# HISN3 (1-(5-phosphoribosyl)-5-[(5-phosphoribosylamino)methylideneamino] imidazole-4-carboxamide isomerase HISN3, chloroplastic), Arabidopsis thaliana

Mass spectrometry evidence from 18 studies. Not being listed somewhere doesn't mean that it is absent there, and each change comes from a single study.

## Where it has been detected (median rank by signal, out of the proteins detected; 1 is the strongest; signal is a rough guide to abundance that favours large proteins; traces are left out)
  seedling — #2300 of 5800 (7 studies, 1200 to 3000)
  seed — #2900 of 7800 (1 study)
  leaf — #2100 of 3300 (4 studies, 1400 to 2700)
  cultured cells — #2500 of 4700 (2 studies, 1500 to 3600)
  whole plant — #3400 of 7700 (2 studies, 2500 to 4200)
  leaf epidermis — #2500 of 3700 (1 study)
  cell suspension culture — #3200 of 4800 (1 study)